BICRAL – BRD4-interacting chromatin-remodeling complex-associated protein-like, Homo sapiens [Q6AI39]

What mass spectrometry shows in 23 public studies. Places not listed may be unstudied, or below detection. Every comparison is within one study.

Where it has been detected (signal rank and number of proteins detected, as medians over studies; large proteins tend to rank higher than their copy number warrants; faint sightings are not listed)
• HT-1080 cells	no. 2700 of 8200 (1 study)
• blastocyst	no. 3400 of 5800 (1 study)
• D283 Med cells	no. 4700 of 9600 (1 study)
• HepG2 cells	no. 5100 of 8200 (1 study)
• K562 cells	no. 4700 of 6900 (1 study)
• Merkel cell carcinoma xenograft tumor (Homo sapiens with Mus musculus)	no. 6300 of 11000 (1 study)

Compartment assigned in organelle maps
• nucleus	NCI-H1975 cells, HEK293 cells

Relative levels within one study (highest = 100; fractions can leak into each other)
• haematopoietic and lymphoid cancer cell lines 100, bone cancer cell lines 82, large intestine cancer cell lines 73, prostate cancer cell lines 73, down to pleura cancer cell lines 27
• HCC1569 cells 100, HCC70 cells 74, LCC2 cells 74, HCC1937 cells 67, down to BT-549 cells 50

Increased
• large cell neuroendocrine carcinoma vs adenocarcinoma, in early-stage non-small cell lung cancer tumours: 1.3-fold (n=10)

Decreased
• NCGC-6782 (1 µM, 24 h) vs DMSO, in human HT-1080 cells: 2.5-fold (n=4)
• CDS2 knockout vs control sgRNA, in human K562 leukemia cells: 2.4-fold (n=4)

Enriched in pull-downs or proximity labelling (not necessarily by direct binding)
• BRD9-TurboID vs mCherry-TurboID control, in streptavidin pull-downs of biotinylated proteins from human A549 cells expressing BRD9-TurboID vs streptavidin pull-downs of biotinylated proteins from human A549 cells expressing mCherry-TurboID: quantified only in BRD9 untreated (n=3)
• AMANZI G RNA pull-down vs sense control RNA pull-down, in RNA pull-downs from nuclear extract of human cultured cells: quantified only in AMANZI G (n=3)
• anti-BCL7A pull-down vs IgG pull-down, cells with wild-type BCL7A, in pull-downs from human HBL-1 DLBCL cells: 250-fold (n=2)
• GFP-SPP anti-GFP pull-down vs GFP alone anti-GFP pull-down, in immunoprecipitates from human HEK293T cells: quantified only in anti-GFP, GFP-SPP (n=3)
• PRICKLE3 miniTurboID vs miniTurboID alone, in streptavidin pull-downs of biotinylated proteins from human HEK293 T-REx cells expressing miniTurboID-V5: 3.2-fold (n=5)
• BRG1 immunoprecipitation vs IgG control, in nuclear extracts of human embryonic stem cell-derived retinal pigmented epithelium (hES-RPE) cells: quantified only in BRG1 IP (n=3)
• FOXA1-BioID vs GFP-BioID, in streptavidin pull-downs of BioID fusions from human LNCaP cells: 3.5-fold (n=3)
• anti-BAF155 pull-down vs rabbit IgG control, in co-immunoprecipitations from nuclear fractions of human NCI-H660 cells: quantified only in BAF155 H660 (n=3)

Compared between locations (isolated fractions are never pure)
• nucleus vs cytosol, resting cells, in Homo sapiens CD4+ T cells: 3.2-fold higher (n=3)

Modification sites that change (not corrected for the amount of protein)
• S623 phosphorylation (Q6AI39): vvDD-IL2 vaccinia virus infection vs mock, in human PANC-1 pancreatic carcinoma cells: 1.5-fold higher (n=4)
• S674 phosphorylation (Q6AI39): 10% serum (10 min) vs untreated, in human cardiac myocytes (HCM) in culture: 12-fold higher (n=4)
• S675 phosphorylation (Q6AI39): 2 µM rosiglitazone vs solvent control, in differentiated human SGBS adipocytes at day 12: 2.6-fold lower (n=4)